SCO3008, Two-component system response regulator, Streptomyces coelicolor

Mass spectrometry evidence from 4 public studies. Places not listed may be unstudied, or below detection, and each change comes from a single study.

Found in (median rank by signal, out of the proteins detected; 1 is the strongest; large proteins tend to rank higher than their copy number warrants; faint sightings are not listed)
  cultured cells [rank 590 of 1900 (4 studies, 280 to 1000)]

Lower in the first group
  strain 2H1A vs wild type — Streptomyces coelicolor colonies grown on SFM agar — 2.5x (n=3)
  strain 2H1I vs wild type — Streptomyces coelicolor colonies grown on SFM agar — 5.7x (n=3)
  strain 8H1B vs wild type — Streptomyces coelicolor colonies grown on SFM agar — 2.1x (n=3)
  strain 9H1A vs wild type — Streptomyces coelicolor colonies grown on SFM agar — 5.5x (n=3)
  strain 9H1B vs wild type — Streptomyces coelicolor colonies grown on SFM agar — 1.9x (n=3)